Title: Escherichia coli uup ATP-binding protein Uup

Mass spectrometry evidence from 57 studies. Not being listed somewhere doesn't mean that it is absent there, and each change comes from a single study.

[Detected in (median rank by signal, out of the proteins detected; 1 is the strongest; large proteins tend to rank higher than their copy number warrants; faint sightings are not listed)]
cultured cells (Escherichia coli with Escherichia virus T7)  no. 330 of 2700 (1 study)
cultured cells  no. 820 of 1900 (50 studies, middle half 610 to 990)
cultured cells (Escherichia coli with Piromyces finnis)  no. 840 of 1600 (1 study)
biofilm  no. 980 of 2100 (2 studies, 950 to 1000)
cultured cells (Escherichia coli with Escherichia phage hildybeyeler)  no. 1100 of 2400 (1 study)
cultured cells (Escherichia coli with Eggerthella lenta)  no. 880 of 1300 (1 study)

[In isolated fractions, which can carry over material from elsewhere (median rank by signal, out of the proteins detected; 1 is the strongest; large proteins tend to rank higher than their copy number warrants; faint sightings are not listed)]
cultured cells, membrane vesicles, gradient fraction 8  no. 120 of 2000 (1 study)
cultured cells, membrane vesicles  no. 110 of 1500 (1 study)
cultured cells, membrane vesicles, gradient fraction 10  no. 110 of 1100 (1 study)
cultured cells, membrane vesicles, gradient fraction 7  no. 160 of 2000 (1 study)
cultured cells, membrane vesicles, gradient fraction 11  no. 190 of 1900 (1 study)
cultured cells, membrane vesicles, gradient fraction 6  no. 200 of 2000 (1 study)
cultured cells, membranes  no. 210 of 2000 (1 study)
cultured cells, membrane vesicles, gradient fraction 5  no. 260 of 2000 (1 study)
cultured cells, membrane vesicles, gradient fraction 4  no. 310 of 2000 (1 study)
cultured cells, membrane vesicles, gradient fraction 3  no. 300 of 1600 (1 study)

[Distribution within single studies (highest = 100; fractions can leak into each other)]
fractions of cultured cells: membrane vesicles, gradient fraction 8 100, membrane vesicles 96, membrane vesicles, gradient fraction 7 81, membrane vesicles, gradient fraction 10 79, down to membrane vesicles, gradient fraction 3 50

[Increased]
90 min outgrowth vs stationary phase (0 min) — Escherichia coli K-12 cells growing in LB — 6-fold (n=2)
corramycin (0.125x MIC) vs DMSO — Escherichia coli ATCC 25922 cells grown in LB to early stationary phase — 1.5-fold (n=4)
glucose plus casamino acids vs glucose only, strain LY177 — Escherichia coli cells grown in M9 minimal medium — 1.8-fold (n=3)

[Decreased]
uup deletion vs wild type — Escherichia coli BW25113 total proteome — quantified only in wild type (n=2)
early stationary phase vs exponential phase — Escherichia coli K-12 DH5α cells grown in M9LB medium — 1.5-fold (n=3)
exponential phase vs lag phase — OOPS interphase (protein-RNA adducts) from UV-cross-linked Escherichia coli K-12 DH5α cells grown in M9LB medium — 1.3-fold (n=3)
sdsR deletion vs wild type — Escherichia coli K-12 MG1655 cells grown in Gutnick minimal medium and nitrogen-starved for 24 h — 1.4-fold (n=3)
5x rnpA49 amplification vs rnpA49 parent, both at 40 C — Escherichia coli K-12 MG1655 cultures — 1.3-fold (n=2)
strain LY177 vs strain BW25113, both in glucose — Escherichia coli cells grown in M9 minimal medium — 1.5-fold (n=3)